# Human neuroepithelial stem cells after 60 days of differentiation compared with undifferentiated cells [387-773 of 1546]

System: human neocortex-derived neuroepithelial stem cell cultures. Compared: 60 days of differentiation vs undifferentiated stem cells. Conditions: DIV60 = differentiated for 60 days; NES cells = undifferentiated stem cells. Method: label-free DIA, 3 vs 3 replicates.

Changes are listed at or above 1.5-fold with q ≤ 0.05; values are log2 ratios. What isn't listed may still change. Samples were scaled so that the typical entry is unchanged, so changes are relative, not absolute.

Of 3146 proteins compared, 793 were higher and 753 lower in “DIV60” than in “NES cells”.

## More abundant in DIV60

| gene name | name | log2 ratio |
| --- | --- | --- |
| CXADR | Coxsackievirus and adenovirus receptor | +2.2 |
| PC | Pyruvate carboxylase, mitochondrial | +2.2 |
| SLC30A9 | Proton-coupled zinc antiporter SLC30A9, mitochondrial | +2.2 |
| PTGFRN | Prostaglandin F2 receptor negative regulator | +2.2 |
| ACADSB | Short/branched chain specific acyl-CoA dehydrogenase, mitochondrial | +2.2 |
| OSGEP | tRNA N6-adenosine threonylcarbamoyltransferase | +2.2 |
| SYNM | Synemin | +2.2 |
| CMAS | N-acylneuraminate cytidylyltransferase | +2.2 |
| MAIP1 | m-AAA protease-interacting protein 1, mitochondrial | +2.2 |
| SIRT2 | NAD-dependent protein deacetylase sirtuin-2 | +2.2 |
| MACROD1 | ADP-ribose glycohydrolase MACROD1 | +2.2 |
| IVD | Isovaleryl-CoA dehydrogenase, mitochondrial | +2.2 |
| DCAKD | Dephospho-CoA kinase domain-containing protein | +2.2 |
| GCSH | Glycine cleavage system H protein, mitochondrial | +2.1 |
| TSPAN3 | Tetraspanin-3 | +2.1 |
| FECH | Ferrochelatase, mitochondrial | +2.1 |
| TMEM106B | Transmembrane protein 106B | +2.1 |
| SLC25A53 | Solute carrier family 25 member 53 | +2.1 |
| NAXE | NAD(P)H-hydrate epimerase | +2.1 |
| ACYP2 | Acylphosphatase-2 | +2.1 |
| ALDH7A1 | Alpha-aminoadipic semialdehyde dehydrogenase | +2.1 |
| HIBADH | 3-hydroxyisobutyrate dehydrogenase, mitochondrial | +2.1 |
| HAGH | Hydroxyacylglutathione hydrolase, mitochondrial | +2.1 |
| PARD6B | Partitioning defective 6 homolog beta | +2.1 |
| HADHB | Trifunctional enzyme subunit beta, mitochondrial | +2.1 |
| GGPS1 | Geranylgeranyl pyrophosphate synthase | +2.1 |
| VAMP7 | Vesicle-associated membrane protein 7 | +2.1 |
| NAGA | Alpha-N-acetylgalactosaminidase | +2.1 |
| PCCB | Propionyl-CoA carboxylase beta chain, mitochondrial | +2.1 |
| ARL8B | ADP-ribosylation factor-like protein 8B | +2.1 |
| AK3 | GTP:AMP phosphotransferase AK3, mitochondrial | +2.1 |
| HSDL2 | Hydroxysteroid dehydrogenase-like protein 2 | +2.1 |
| NFIB | Nuclear factor 1 B-type | +2.1 |
| DYNLT1 | Dynein light chain Tctex-type 1 | +2.0 |
| TMEM63A | Mechanosensitive cation channel TMEM63A | +2.0 |
| GLDC | Glycine dehydrogenase (decarboxylating), mitochondrial | +2.0 |
| INPP5A | Inositol polyphosphate-5-phosphatase A | +2.0 |
| HINT2 | Adenosine 5'-monophosphoramidase HINT2 | +2.0 |
| NOS1AP | Carboxyl-terminal PDZ ligand of neuronal nitric oxide synthase protein | +2.0 |
| ETFB | Electron transfer flavoprotein subunit beta | +2.0 |
| CTSA | Lysosomal protective protein | +2.0 |
| COL8A1 | Collagen alpha-1(VIII) chain | +2.0 |
| ACO2 | Aconitate hydratase, mitochondrial | +2.0 |
| GLUD1 | Glutamate dehydrogenase 1, mitochondrial | +2.0 |
| GNAQ | Guanine nucleotide-binding protein G(q) subunit alpha | +2.0 |
| LRP1 | Prolow-density lipoprotein receptor-related protein 1 | +2.0 |
| ETFA | Electron transfer flavoprotein subunit alpha, mitochondrial | +2.0 |
| SYNJ1 | Synaptojanin-1 | +2.0 |
| SPG21 | Maspardin | +2.0 |
| TMX4 | Thioredoxin-related transmembrane protein 4 | +2.0 |
| NME7 | Nucleoside diphosphate kinase homolog 7 | +2.0 |
| BPHL | Serine hydrolase BPHL | +2.0 |
| PTPRZ1 | Receptor-type tyrosine-protein phosphatase zeta | +2.0 |
| GNB4 | Guanine nucleotide-binding protein subunit beta-4 | +2.0 |
| GNPDA2 | Glucosamine-6-phosphate deaminase 2 | +2.0 |
| AGTRAP | Type-1 angiotensin II receptor-associated protein | +2.0 |
| HNRNPH2 | Heterogeneous nuclear ribonucleoprotein H2 | +2.0 |
| DECR1 | 2,4-dienoyl-CoA reductase [(3E)-enoyl-CoA-producing], mitochondrial | +2.0 |
| EPB41L3 | Band 4.1-like protein 3 | +2.0 |
| NEU1 | Sialidase-1 | +2.0 |
| HSDL1 | Inactive hydroxysteroid dehydrogenase-like protein 1 | +2.0 |
| LLGL1 | Lethal(2) giant larvae protein homolog 1 | +2.0 |
| B4GAT1 | Beta-1,4-glucuronyltransferase 1 | +1.9 |
| MMUT | Methylmalonyl-CoA mutase, mitochondrial | +1.9 |
| APOOL | MICOS complex subunit MIC27 | +1.9 |
| ASPH | Aspartyl/asparaginyl beta-hydroxylase | +1.9 |
| PNPLA8 | Calcium-independent phospholipase A2-gamma | +1.9 |
| CARD19 | Caspase recruitment domain-containing protein 19 | +1.9 |
| MCU | Calcium uniporter protein, mitochondrial | +1.9 |
| TMEM126A | Transmembrane protein 126A | +1.9 |
| HADHA | Trifunctional enzyme subunit alpha, mitochondrial | +1.9 |
| PRMT2 | Protein arginine N-methyltransferase 2 | +1.9 |
| MAP2K6 | Dual specificity mitogen-activated protein kinase kinase 6 | +1.9 |
| PIP4P2 | Type 2 phosphatidylinositol 4,5-bisphosphate 4-phosphatase | +1.9 |
| GATD3 | Glutamine amidotransferase-like class 1 domain-containing protein 3, mitochondrial | +1.9 |
| GALM | Galactose mutarotase | +1.9 |
| FXN | Frataxin, mitochondrial | +1.9 |
| SUMF2 | Inactive C-alpha-formylglycine-generating enzyme 2 | +1.9 |
| TMEM179B | Transmembrane protein 179B | +1.9 |
| MTCH2 | Mitochondrial carrier homolog 2 | +1.9 |
| DHRS1 | Dehydrogenase/reductase SDR family member 1 | +1.9 |
| PHYHIPL | Phytanoyl-CoA hydroxylase-interacting protein-like | +1.9 |
| MCTS2 | Malignant T-cell-amplified sequence 2 | +1.9 |
| HARS2 | Histidine--tRNA ligase, mitochondrial | +1.9 |
| HMGCL | Hydroxymethylglutaryl-CoA lyase, mitochondrial | +1.9 |
| ITGB8 | Integrin beta-8 | +1.9 |
| RP2 | Protein XRP2 | +1.9 |
| KRAS | GTPase KRas | +1.9 |
| SAMM50 | Sorting and assembly machinery component 50 homolog | +1.9 |
| HEXA | Beta-hexosaminidase subunit alpha | +1.9 |
| ACADVL | Very long-chain specific acyl-CoA dehydrogenase, mitochondrial | +1.9 |
| ARHGAP5 | Rho GTPase-activating protein 5 | +1.9 |
| IARS2 | Isoleucine--tRNA ligase, mitochondrial | +1.9 |
| PLEC | Plectin | +1.8 |
| FHL1 | Four and a half LIM domains protein 1 | +1.8 |
| BCS1L | Mitochondrial chaperone BCS1 | +1.8 |
| DTX3 | Probable E3 ubiquitin-protein ligase DTX3 | +1.8 |
| SLC16A1 | Monocarboxylate transporter 1 | +1.8 |
| CRAT | Carnitine O-acetyltransferase | +1.8 |
| PCYOX1 | Prenylcysteine oxidase 1 | +1.8 |
| TMED4 | Transmembrane emp24 domain-containing protein 4 | +1.8 |
| VPS41 | Vacuolar protein sorting-associated protein 41 homolog | +1.8 |
| LIN7A | Protein lin-7 homolog A | +1.8 |
| APP | Amyloid-beta precursor protein | +1.8 |
| CBR1 | Carbonyl reductase [NADPH] 1 | +1.8 |
| RAB23 | Ras-related protein Rab-23 | +1.8 |
| SCCPDH | Saccharopine dehydrogenase-like oxidoreductase | +1.8 |
| PRKRA | Interferon-inducible double-stranded RNA-dependent protein kinase activator A | +1.8 |
| TIMMDC1 | Complex I assembly factor TIMMDC1, mitochondrial | +1.8 |
| RETSAT | All-trans-retinol 13,14-reductase | +1.8 |
| RDH14 | Retinol dehydrogenase 14 | +1.8 |
| YES1 | Tyrosine-protein kinase Yes | +1.8 |
| MANBA | Beta-mannosidase | +1.7 |
| DNAAF5 | Dynein axonemal assembly factor 5 | +1.7 |
| DARS2 | Aspartate--tRNA ligase, mitochondrial | +1.7 |
| PDP1 | [Pyruvate dehydrogenase [acetyl-transferring]]-phosphatase 1, mitochondrial | +1.7 |
| SCARB2 | Lysosome membrane protein 2 | +1.7 |
| SLC12A9 | Solute carrier family 12 member 9 | +1.7 |
| HSPE1 | 10 kDa heat shock protein, mitochondrial | +1.7 |
| IDH3A | Isocitrate dehydrogenase [NAD] subunit alpha, mitochondrial | +1.7 |
| SLC25A20 | Mitochondrial carnitine/acylcarnitine carrier protein | +1.7 |
| ANK3 | Ankyrin-3 | +1.7 |
| KDSR | 3-ketodihydrosphingosine reductase | +1.7 |
| MTX3 | Metaxin-3 | +1.7 |
| RRAGA | Ras-related GTP-binding protein A | +1.7 |
| ATP2B1 | Plasma membrane calcium-transporting ATPase 1 | +1.7 |
| SCAMP1 | Secretory carrier-associated membrane protein 1 | +1.7 |
| TMEM205 | Transmembrane protein 205 | +1.7 |
| BLVRB | Flavin reductase (NADPH) | +1.7 |
| MT-CO2 | Cytochrome c oxidase subunit 2 | +1.7 |
| DTNB | Dystrobrevin beta | +1.7 |
| AGK | Acylglycerol kinase, mitochondrial | +1.7 |
| CBR3 | Carbonyl reductase [NADPH] 3 | +1.7 |
| EPPK1 | Epiplakin | +1.7 |
| TARS2 | Threonine--tRNA ligase, mitochondrial | +1.7 |
| IDH3G | Isocitrate dehydrogenase [NAD] subunit gamma, mitochondrial | +1.7 |
| RUFY3 | Protein RUFY3 | +1.7 |
| SRGAP3 | SLIT-ROBO Rho GTPase-activating protein 3 | +1.7 |
| HEXB | Beta-hexosaminidase subunit beta | +1.7 |
| CHID1 | Chitinase domain-containing protein 1 | +1.7 |
| TRIM25 | E3 ubiquitin/ISG15 ligase TRIM25 | +1.7 |
| NNT | NAD(P) transhydrogenase, mitochondrial | +1.7 |
| MTCH1 | Mitochondrial carrier homolog 1 | +1.6 |
| PDPR | Pyruvate dehydrogenase phosphatase regulatory subunit, mitochondrial | +1.6 |
| FAM120B | Constitutive coactivator of peroxisome proliferator-activated receptor gamma | +1.6 |
| BSG | Basigin | +1.6 |
| ANKFY1 | Rabankyrin-5 | +1.6 |
| PSPH | Phosphoserine phosphatase | +1.6 |
| LAMP1 | Lysosome-associated membrane glycoprotein 1 | +1.6 |
| TST | Thiosulfate sulfurtransferase | +1.6 |
| VPS39 | Vam6/Vps39-like protein | +1.6 |
| IFT27 | Intraflagellar transport protein 27 homolog | +1.6 |
| ECHS1 | Enoyl-CoA hydratase, mitochondrial | +1.6 |
| SMAD1 | Mothers against decapentaplegic homolog 1 | +1.6 |
| FBXL20 | F-box/LRR-repeat protein 20 | +1.6 |
| RTN3 | Reticulon-3 | +1.6 |
| AFG3L2 | Mitochondrial inner membrane m-AAA protease component AFG3L2 | +1.6 |
| TTC21B | Tetratricopeptide repeat protein 21B | +1.6 |
| TRIM2 | Tripartite motif-containing protein 2 | +1.6 |
| UNC119B | Protein unc-119 homolog B | +1.6 |
| FITM2 | Acyl-coenzyme A diphosphatase FITM2 | +1.6 |
| REEP5 | Receptor expression-enhancing protein 5 | +1.6 |
| GCDH | Glutaryl-CoA dehydrogenase, mitochondrial | +1.6 |
| TMLHE | Trimethyllysine dioxygenase, mitochondrial | +1.6 |
| ECH1 | Delta(3,5)-Delta(2,4)-dienoyl-CoA isomerase, mitochondrial | +1.6 |
| ABCB7 | Iron-sulfur clusters transporter ABCB7, mitochondrial | +1.6 |
| KIDINS220 | Kinase D-interacting substrate of 220 kDa | +1.5 |
| SLC44A2 | Choline transporter-like protein 2 | +1.5 |
| ALDH3A2 | Aldehyde dehydrogenase family 3 member A2 | +1.5 |
| PLEKHA7 | Pleckstrin homology domain-containing family A member 7 | +1.5 |
| DPY19L4 | Probable C-mannosyltransferase DPY19L4 | +1.5 |
| SLC25A13 | Electrogenic aspartate/glutamate antiporter SLC25A13, mitochondrial | +1.5 |
| SEL1L | Protein sel-1 homolog 1 | +1.5 |
| H6PD | GDH/6PGL endoplasmic bifunctional protein | +1.5 |
| BCAP29 | B-cell receptor-associated protein 29 | +1.5 |
| UBXN6 | UBX domain-containing protein 6 | +1.5 |
| CMBL | Carboxymethylenebutenolidase homolog | +1.5 |
| PRAF2 | PRA1 family protein 2 | +1.5 |
| ATPAF2 | ATP synthase mitochondrial F1 complex assembly factor 2 | +1.5 |
| ITGA6 | Integrin alpha-6 | +1.5 |
| NEK7 | Serine/threonine-protein kinase Nek7 | +1.5 |
| TM9SF1 | Transmembrane 9 superfamily member 1 | +1.5 |
| LONP1 | Lon protease homolog, mitochondrial | +1.5 |
| RUVBL1 | RuvB-like 1 | +1.5 |
| HK2 | Hexokinase-2 | +1.5 |
| PLPP3 | Phospholipid phosphatase 3 | +1.5 |
| UFL1 | E3 UFM1-protein ligase 1 | +1.5 |
| PPT1 | Palmitoyl-protein thioesterase 1 | +1.5 |
| STIM1 | Stromal interaction molecule 1 | +1.5 |
| WARS2 | Tryptophan--tRNA ligase, mitochondrial | +1.5 |
| FDX1 | Adrenodoxin, mitochondrial | +1.5 |
| FNDC3A | Fibronectin type-III domain-containing protein 3A | +1.5 |
| HSPA1L | Heat shock 70 kDa protein 1-like | +1.5 |
| SUCLG1 | Succinate--CoA ligase [ADP/GDP-forming] subunit alpha, mitochondrial | +1.5 |

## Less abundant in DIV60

| gene name | description | log2 ratio |
| --- | --- | --- |
| PABPN1 | Polyadenylate-binding protein 2 | -1.9 |
| UBE2K | Ubiquitin-conjugating enzyme E2 K | -1.9 |
| MYH10 | Myosin-10 | -1.9 |
| RPL38 | Large ribosomal subunit protein eL38 | -1.9 |
| SORBS2 | Sorbin and SH3 domain-containing protein 2 | -1.9 |
| SGTB | Small glutamine-rich tetratricopeptide repeat-containing protein beta | -1.9 |
| ADSL | Adenylosuccinate lyase | -1.8 |
| DPYS | Dihydropyrimidinase | -1.8 |
| TBL1XR1 | F-box-like/WD repeat-containing protein TBL1XR1 | -1.8 |
| RPS27 | Small ribosomal subunit protein eS27 | -1.8 |
| MAGED2 | Melanoma-associated antigen D2 | -1.8 |
| CSRP2 | Cysteine and glycine-rich protein 2 | -1.8 |
| UNC45A | Protein unc-45 homolog A | -1.8 |
| EEF1B2 | Elongation factor 1-beta | -1.8 |
| MAP2K1 | Dual specificity mitogen-activated protein kinase kinase 1 | -1.8 |
| RWDD1 | RWD domain-containing protein 1 | -1.8 |
| P3H1 | Prolyl 3-hydroxylase 1 | -1.8 |
| NUDT4B | Diphosphoinositol polyphosphate phosphohydrolase NUDT4B | -1.8 |
| NPM1 | Nucleophosmin | -1.8 |
| TOM1L2 | TOM1-like protein 2 | -1.8 |
| MYL6B | Myosin light chain 6B | -1.8 |
| TLN1 | Talin-1 | -1.8 |
| EIF2A | Eukaryotic translation initiation factor 2A | -1.8 |
| TBC1D5 | TBC1 domain family member 5 | -1.8 |
| LNPEP | Leucyl-cystinyl aminopeptidase | -1.8 |
| CLIC4 | Chloride intracellular channel protein 4 | -1.8 |
| ITGA3 | Integrin alpha-3 | -1.8 |
| HMBS | Porphobilinogen deaminase | -1.8 |
| FNBP1L | Formin-binding protein 1-like | -1.7 |
| CD2AP | CD2-associated protein | -1.7 |
| PDXDC1 | Pyridoxal-dependent decarboxylase domain-containing protein 1 | -1.7 |
| VASP | Vasodilator-stimulated phosphoprotein | -1.7 |
| CNBP | CCHC-type zinc finger nucleic acid binding protein | -1.7 |
| MARCKS | Myristoylated alanine-rich C-kinase substrate | -1.7 |
| DSTN | Destrin | -1.7 |
| H1-5 | Histone H1.5 | -1.7 |
| TACC1 | Transforming acidic coiled-coil-containing protein 1 | -1.7 |
| ROCK2 | Rho-associated protein kinase 2 | -1.7 |
| RPS6KA2 | Ribosomal protein S6 kinase alpha-2 | -1.7 |
| PFN1 | Profilin-1 | -1.7 |
| VBP1 | Prefoldin subunit 3 | -1.7 |
| PEA15 | Astrocytic phosphoprotein PEA-15 | -1.7 |
| NQO1 | NAD(P)H dehydrogenase [quinone] 1 | -1.7 |
| ITGA7 | Integrin alpha-7 | -1.7 |
| SAP30BP | SAP30-binding protein | -1.7 |
| MAPRE1 | Microtubule-associated protein RP/EB family member 1 | -1.7 |
| AHNAK | Neuroblast differentiation-associated protein AHNAK | -1.7 |
| RPS19 | Small ribosomal subunit protein eS19 | -1.7 |
| EBNA1BP2 | Probable rRNA-processing protein EBP2 | -1.7 |
| UBR7 | Putative E3 ubiquitin-protein ligase UBR7 | -1.7 |
| CRTAP | Cartilage-associated protein | -1.7 |
| ARPC1B | Actin-related protein 2/3 complex subunit 1B | -1.6 |
| ATP6V1G1 | V-type proton ATPase subunit G 1 | -1.6 |
| CLIC1 | Chloride intracellular channel protein 1 | -1.6 |
| SARNP | SAP domain-containing ribonucleoprotein | -1.6 |
| RPL17 | Large ribosomal subunit protein uL22 | -1.6 |
| AFDN | Afadin | -1.6 |
| TTLL12 | Tubulin--tyrosine ligase-like protein 12 | -1.6 |
| DDX21 | Nucleolar RNA helicase 2 | -1.6 |
| PDCD4 | Programmed cell death protein 4 | -1.6 |
| LASP1 | LIM and SH3 domain protein 1 | -1.6 |
| GFPT2 | Glutamine--fructose-6-phosphate aminotransferase [isomerizing] 2 | -1.6 |
| CFL1 | Cofilin-1 | -1.6 |
| EXOSC9 | Exosome complex component RRP45 | -1.6 |
| OXSR1 | Serine/threonine-protein kinase OSR1 | -1.6 |
| SRP72 | Signal recognition particle subunit SRP72 | -1.6 |
| UGDH | UDP-glucose 6-dehydrogenase | -1.6 |
| AHNAK2 | Protein AHNAK2 | -1.6 |
| PCNP | PEST proteolytic signal-containing nuclear protein | -1.6 |
| DUT | Deoxyuridine 5'-triphosphate nucleotidohydrolase, mitochondrial | -1.6 |
| HARS1 | Histidine--tRNA ligase, cytoplasmic | -1.6 |
| HAT1 | Histone acetyltransferase type B catalytic subunit | -1.6 |
| RPL35 | Large ribosomal subunit protein uL29 | -1.6 |
| POGLUT2 | Protein O-glucosyltransferase 2 | -1.6 |
| PPP6R3 | Serine/threonine-protein phosphatase 6 regulatory subunit 3 | -1.6 |
| P4HA2 | Prolyl 4-hydroxylase subunit alpha-2 | -1.6 |
| DRG1 | Developmentally-regulated GTP-binding protein 1 | -1.6 |
| ARFGAP3 | ADP-ribosylation factor GTPase-activating protein 3 | -1.6 |
| ZDHHC20 | Palmitoyltransferase ZDHHC20 | -1.6 |
| EIF2B5 | Translation initiation factor eIF2B subunit epsilon | -1.6 |
| LSS | Lanosterol synthase | -1.6 |
| TLN2 | Talin-2 | -1.6 |
| CBFB | Core-binding factor subunit beta | -1.6 |
| TOMM22 | Mitochondrial import receptor subunit TOM22 homolog | -1.6 |
| AAMDC | Mth938 domain-containing protein | -1.6 |
| LAMB2 | Laminin subunit beta-2 | -1.6 |
| CBL | E3 ubiquitin-protein ligase CBL | -1.5 |
| ATXN2L | Ataxin-2-like protein | -1.5 |
| PIN4 | Peptidyl-prolyl cis-trans isomerase NIMA-interacting 4 | -1.5 |
| RFC3 | Replication factor C subunit 3 | -1.5 |
| XPO5 | Exportin-5 | -1.5 |
| FERMT2 | Fermitin family homolog 2 | -1.5 |
| MYO1B | Unconventional myosin-Ib | -1.5 |
| RPL23A | Large ribosomal subunit protein uL23 | -1.5 |
| EIF4A1 | Eukaryotic initiation factor 4A-I | -1.5 |
| PPAT | Amidophosphoribosyltransferase | -1.5 |
| COTL1 | Coactosin-like protein | -1.5 |
| EEF2 | Elongation factor 2 | -1.5 |
| RFC4 | Replication factor C subunit 4 | -1.5 |
| TNKS1BP1 | 182 kDa tankyrase-1-binding protein | -1.5 |
| MAGOHB | Protein mago nashi homolog 2 | -1.5 |
| UROD | Uroporphyrinogen decarboxylase | -1.5 |
| RPS26 | Small ribosomal subunit protein eS26 | -1.5 |
| DUSP3 | Dual specificity protein phosphatase 3 | -1.5 |
| MAP4 | Microtubule-associated protein 4 | -1.5 |
| FAT1 | Protocadherin Fat 1 | -1.5 |
| PRTFDC1 | Phosphoribosyltransferase domain-containing protein 1 | -1.5 |
| PARVA | Alpha-parvin | -1.5 |
| EIF3H | Eukaryotic translation initiation factor 3 subunit H | -1.5 |
| CNN3 | Calponin-3 | -1.5 |
| TXNDC17 | Thioredoxin domain-containing protein 17 | -1.5 |
| PGM2L1 | Glucose 1,6-bisphosphate synthase | -1.5 |
| BTAF1 | TATA-binding protein-associated factor 172 | -1.5 |
| DNAJB12 | DnaJ homolog subfamily B member 12 | -1.5 |
| RBM17 | Splicing factor 45 | -1.5 |
| PPP4R1 | Serine/threonine-protein phosphatase 4 regulatory subunit 1 | -1.5 |
| CAST | Calpastatin | -1.5 |
| CHERP | Calcium homeostasis endoplasmic reticulum protein | -1.5 |
| FLNA | Filamin-A | -1.5 |
| RANBP1 | Ran-specific GTPase-activating protein | -1.5 |
| FADS1 | Acyl-CoA (8-3)-desaturase | -1.5 |
| ACOX3 | Peroxisomal acyl-coenzyme A oxidase 3 | -1.4 |
| TIGAR | Fructose-2,6-bisphosphatase TIGAR | -1.4 |
| ARPC5 | Actin-related protein 2/3 complex subunit 5 | -1.4 |
| CLASP1 | CLIP-associating protein 1 | -1.4 |
| RSL1D1 | Ribosomal L1 domain-containing protein 1 | -1.4 |
| NTMT1 | N-terminal Xaa-Pro-Lys N-methyltransferase 1 | -1.4 |
| ARHGAP18 | Rho GTPase-activating protein 18 | -1.4 |
| AP1S2 | AP-1 complex subunit sigma-2 | -1.4 |
| ILK | Scaffold protein ILK | -1.4 |
| RCC2 | Protein RCC2 | -1.4 |
| DCTN3 | Dynactin subunit 3 | -1.4 |
| MRTO4 | mRNA turnover protein 4 homolog | -1.4 |
| MTDH | Protein LYRIC | -1.4 |
| RPS7 | Small ribosomal subunit protein eS7 | -1.4 |
| PSMD9 | 26S proteasome non-ATPase regulatory subunit 9 | -1.4 |
| MYLK | Myosin light chain kinase, smooth muscle | -1.4 |
| STRN3 | Striatin-3 | -1.4 |
| ARHGDIA | Rho GDP-dissociation inhibitor 1 | -1.4 |
| CTSZ | Cathepsin Z | -1.4 |
| NACA | Nascent polypeptide-associated complex subunit alpha, muscle-specific form | -1.4 |
| FAM114A1 | Protein NOXP20 | -1.4 |
| PITPNB | Phosphatidylinositol transfer protein beta isoform | -1.4 |
| SMARCA4 | SWI/SNF-related matrix-associated actin-dependent regulator of chromatin subfamily A member 4 | -1.4 |
| RPS25 | Small ribosomal subunit protein eS25 | -1.4 |
| ACSL4 | Long-chain-fatty-acid--CoA ligase 4 | -1.4 |
| RPL6 | Large ribosomal subunit protein eL6 | -1.4 |
| NXN | Nucleoredoxin | -1.4 |
| WDR1 | WD repeat-containing protein 1 | -1.4 |
| NR2C2AP | Nuclear receptor 2C2-associated protein | -1.4 |
| LBR | Delta(14)-sterol reductase LBR | -1.4 |
| LAMTOR1 | Ragulator complex protein LAMTOR1 | -1.4 |
| ACACB | Acetyl-CoA carboxylase 2 | -1.4 |
| FLOT1 | Flotillin-1 | -1.4 |
| CDC37 | Hsp90 co-chaperone Cdc37 | -1.4 |
| TPD52L2 | Tumor protein D54 | -1.4 |
| BPGM | Bisphosphoglycerate mutase | -1.4 |
| P4HB | Protein disulfide-isomerase | -1.3 |
| PLOD3 | Multifunctional procollagen lysine hydroxylase and glycosyltransferase LH3 | -1.3 |
| EXOSC6 | Exosome complex component MTR3 | -1.3 |
| EXOSC8 | Exosome complex component RRP43 | -1.3 |
| IRF2BPL | Probable E3 ubiquitin-protein ligase IRF2BPL | -1.3 |
| SACS | Sacsin | -1.3 |
| LMNB1 | Lamin-B1 | -1.3 |
| CAPG | Macrophage-capping protein | -1.3 |
| GART | Trifunctional purine biosynthetic protein adenosine-3 | -1.3 |
| RHOC | Rho-related GTP-binding protein RhoC | -1.3 |
| IPO9 | Importin-9 | -1.3 |
| ACSS2 | Acetyl-coenzyme A synthetase, cytoplasmic | -1.3 |
| YWHAH | 14-3-3 protein eta | -1.3 |
| DTYMK | Thymidylate kinase | -1.3 |
| UMPS | Uridine 5'-monophosphate synthase | -1.3 |
| RAP1GDS1 | Rap1 GTPase-GDP dissociation stimulator 1 | -1.3 |
| RANGAP1 | Ran GTPase-activating protein 1 | -1.3 |
| PPP2R5D | Serine/threonine-protein phosphatase 2A 56 kDa regulatory subunit delta isoform | -1.3 |
| CAMK1 | Calcium/calmodulin-dependent protein kinase type 1 | -1.3 |
| UBL4A | Ubiquitin-like protein 4A | -1.3 |
| DBN1 | Drebrin | -1.3 |
| NAMPT | Nicotinamide phosphoribosyltransferase | -1.3 |
| PA2G4 | Proliferation-associated protein 2G4 | -1.3 |
| PPM1G | Protein phosphatase 1G | -1.3 |
| ADRM1 | Proteasomal ubiquitin receptor ADRM1 | -1.3 |
| ACOT7 | Cytosolic acyl coenzyme A thioester hydrolase | -1.3 |
| HDGFL2 | Hepatoma-derived growth factor-related protein 2 | -1.3 |
| NECTIN2 | Nectin-2 | -1.3 |
| FLII | Protein flightless-1 homolog | -1.3 |
| PABPC4 | Polyadenylate-binding protein 4 | -1.3 |
| CSTF2 | Cleavage stimulation factor subunit 2 | -1.3 |
| DEK | Protein DEK | -1.3 |
| BAIAP2 | BAR/IMD domain-containing adapter protein 2 | -1.3 |
| IRS2 | Insulin receptor substrate 2 | -1.3 |
| SRP9 | Signal recognition particle 9 kDa protein | -1.3 |
| ACACA | Acetyl-CoA carboxylase 1 | -1.3 |